## Flvcr2 Choline/ethanolamine transporter FLVCR2, Rattus norvegicus

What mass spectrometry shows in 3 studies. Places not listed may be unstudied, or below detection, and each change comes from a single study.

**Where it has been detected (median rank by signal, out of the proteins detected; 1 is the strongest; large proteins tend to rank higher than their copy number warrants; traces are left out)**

• lung: no. 3000 of 7600 (2 studies, 2600 to 3400)
• testis: no. 2700 of 5600 (1 study)

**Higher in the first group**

• 1 day of differentiation vs undifferentiated myoblasts — membrane-enriched fraction of rat L6 myoblast cell line differentiated into myotubes — 1.7x (n=3)
• 3 days of differentiation vs undifferentiated myoblasts — membrane-enriched fraction of rat L6 myoblast cell line differentiated into myotubes — 3.9x (n=3)
• 7-day myotubes vs undifferentiated myoblasts — membrane-enriched fraction of rat L6 myoblast cell line differentiated into myotubes — 7x (n=3)

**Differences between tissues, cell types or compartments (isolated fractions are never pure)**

• lung vs kidney — Rattus norvegicus — 1.6x higher (n=4)
• testis vs kidney — Rattus norvegicus — 1.7x higher (n=4)